Large ribosomal subunit protein uL13 (rplM) in Vibrio cholerae

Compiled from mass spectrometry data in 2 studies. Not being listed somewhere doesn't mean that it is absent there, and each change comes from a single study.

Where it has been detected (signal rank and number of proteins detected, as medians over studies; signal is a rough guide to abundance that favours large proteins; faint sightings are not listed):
cultured cells — rank 61 of 2200 (1 study)

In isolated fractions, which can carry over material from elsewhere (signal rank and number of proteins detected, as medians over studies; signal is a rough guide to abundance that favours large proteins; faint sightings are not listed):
cultured cells, membranes — rank 190 of 1700 (1 study)

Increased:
Vibrio cholerae cells | luxO and hapR double knockout vs luxO knockout | 1.7x (n=4)

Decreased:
Vibrio cholerae cells | rpoN knockout vs wild type | 1.4x (n=4)
Vibrio cholerae cells | luxO knockout vs wild type | 1.6x (n=4)